SYNE2 (Spectrin repeat containing nuclear envelope protein 2) in Sus scrofa

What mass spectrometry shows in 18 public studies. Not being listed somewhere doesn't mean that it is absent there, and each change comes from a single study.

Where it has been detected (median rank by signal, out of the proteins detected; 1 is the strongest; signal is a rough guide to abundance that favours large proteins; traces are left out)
• granulosa cells: rank 18 of 4300 (1 study)
• endometrium: rank 86 of 5100 (1 study)
• anterior pituitary cells: rank 300 of 6400 (1 study)
• fermented sausage (Sus scrofa with Lactococcus lactis): rank 520 of 1900 (1 study)
• left atrium: rank 940 of 5200 (1 study)
• right ventricle: rank 960 of 5000 (1 study)
• left ventricle: rank 960 of 5000 (1 study)
• right atrium: rank 1100 of 5200 (1 study)
• pancreatic ductal organoids: rank 1700 of 8300 (1 study)
• stomach fundus: rank 1000 of 2400 (1 study)
• longissimus dorsi muscle: rank 1500 of 5100 (1 study)
• duodenum: rank 1400 of 3500 (1 study)
• pancreas: rank 2100 of 6500 (2 studies, 1900 to 2300)
• pituitary gland: rank 2200 of 6400 (1 study)
• kidney: rank 1600 of 3300 (1 study)
• ileum: rank 1700 of 3300 (1 study)
• proximal colon: rank 1900 of 3500 (1 study)
• cecum: rank 2000 of 3500 (1 study)
• distal colon: rank 1900 of 3200 (1 study)
• lung: rank 2300 of 4600 (1 study)
• caudate nucleus: rank 2500 of 5100 (1 study)
• lung lower lobe: rank 2000 of 3200 (1 study)
• lung: rank 2800 of 6100 (1 study)
• heart left ventricle: rank 2200 of 3500 (1 study)
• jejunum: rank 2300 of 3500 (1 study)
• liver: rank 3100 of 5600 (1 study)

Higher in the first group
• 6 months vs 0 months old, large-body Lijiang pigs [longissimus dorsi muscle of large-body Lijiang pigs]: 1.7x (n=3)
• 6 months vs 0 months old, small-body Lijiang pigs [longissimus dorsi muscle of small-body Lijiang pigs]: 1.8x (n=3)